NPC intracellular cholesterol transporter 2 (NPC2), Felis catus

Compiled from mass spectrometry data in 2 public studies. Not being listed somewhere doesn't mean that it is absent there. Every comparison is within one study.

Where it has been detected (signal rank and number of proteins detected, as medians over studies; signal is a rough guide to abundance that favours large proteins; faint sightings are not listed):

- renal cortex — no. 710 of 2600 (1 study)
- renal medulla — no. 1000 of 2400 (1 study)
- oocytes — no. 1200 of 3200 (1 study)